Title: anxa1c, Annexin, Danio rerio [Q804H0]

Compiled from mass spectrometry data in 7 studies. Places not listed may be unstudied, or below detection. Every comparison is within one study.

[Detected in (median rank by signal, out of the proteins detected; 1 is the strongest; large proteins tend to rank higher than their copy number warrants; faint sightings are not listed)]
- embryo — #180 of 1000 (2 studies, 170 to 180)
- larval trunk — #420 of 5700 (1 study)
- eye — #370 of 2700 (1 study)
- sperm — #550 of 4700 (1 study)
- endothelial cells — #960 of 2000 (1 study)
- atrium — #1900 of 5300 (1 study)
- ventricle — #2500 of 5000 (1 study)